# Probable adenylate kinase isoenzyme ZK673.2 (ZK673.2), Caenorhabditis elegans

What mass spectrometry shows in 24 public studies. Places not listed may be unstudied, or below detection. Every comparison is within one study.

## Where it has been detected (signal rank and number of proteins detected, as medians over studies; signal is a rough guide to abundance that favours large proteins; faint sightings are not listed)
whole worm — no. 400 of 1400 (1 study)
L4 larva — no. 970 of 6000 (1 study)
young adult — no. 1100 of 5200 (2 studies)
whole animal — no. 1100 of 4700 (4 studies, 880 to 1300)
whole body — no. 1200 of 5100 (7 studies, 830 to 1800)
whole organism — no. 1200 of 4100 (6 studies, 630 to 3200)
dauer larva — no. 1100 of 3100 (1 study)
gonad — no. 1100 of 2500 (1 study)
larva — no. 1400 of 3300 (1 study)
intestine — no. 1100 of 2100 (1 study)

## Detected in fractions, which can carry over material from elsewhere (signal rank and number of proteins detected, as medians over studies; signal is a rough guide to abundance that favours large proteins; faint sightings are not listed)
whole-animal lysate, insoluble fraction — no. 370 of 2700 (1 study)
whole-animal lysate, soluble fraction — no. 1100 of 4000 (1 study)
L4 larva, mitochondria — no. 1400 of 5900 (1 study)

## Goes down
insoluble protein aggregates from Caenorhabditis elegans | day 6 vs day 0, wild type | 2.1× (n=3)
insoluble fraction of lysate from non-synchronized hsp-17 deletion Caenorhabditis elegans heated at 37 °C | added Sip1 vs no added chaperone | 2.1× (n=4)
whole adult C. elegans worms | day 15 vs day 1 of adulthood, wild type | 1.7× (n=4)